== BMP1 – Metalloendopeptidase in Macaca mulatta ==

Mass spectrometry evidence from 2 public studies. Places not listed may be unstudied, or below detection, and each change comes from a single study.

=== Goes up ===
• albumin-depleted amniotic fluid from pregnant rhesus macaques | gestation day 135 vs day 110 | 1.8-fold (n=7)
• aortic arch of female rhesus macaques | elderly (23-27 years) vs juvenile (3 years) | 4.5-fold (n=4)
• aortic arch of female rhesus macaques | elderly (23-27 years) vs young adult (7-8 years) | 2.6-fold (n=4)

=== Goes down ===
• albumin-depleted amniotic fluid from pregnant rhesus macaques | gestation day 110 vs day 85 | 1.4-fold (n=7)